Sus scrofa TGFBR2, Serine/threonine-protein kinase receptor

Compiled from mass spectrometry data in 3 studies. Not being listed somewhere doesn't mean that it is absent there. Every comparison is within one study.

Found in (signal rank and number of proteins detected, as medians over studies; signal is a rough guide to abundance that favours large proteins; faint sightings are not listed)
• anterior pituitary cells [#1900 of 6400 (1 study)]
• IPEC-J2 cells [#1300 of 2000 (1 study)]
• IPEC-J2 cells (Sus scrofa with Salmonella enterica) [#1400 of 2100 (1 study)]
• pancreatic ductal organoids [#5600 of 8300 (1 study)]